**Oryza sativa Os01g0235400 protein (Os01g0235400)**

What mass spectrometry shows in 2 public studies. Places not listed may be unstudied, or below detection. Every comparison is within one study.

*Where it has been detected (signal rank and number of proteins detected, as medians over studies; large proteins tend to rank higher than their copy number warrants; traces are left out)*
- shoot (Oryza sativa with Rhizoctonia solani) | rank 1700 of 4300 (1 study)
- shoot | rank 1800 of 4300 (1 study)
- seedling | rank 2000 of 4200 (1 study)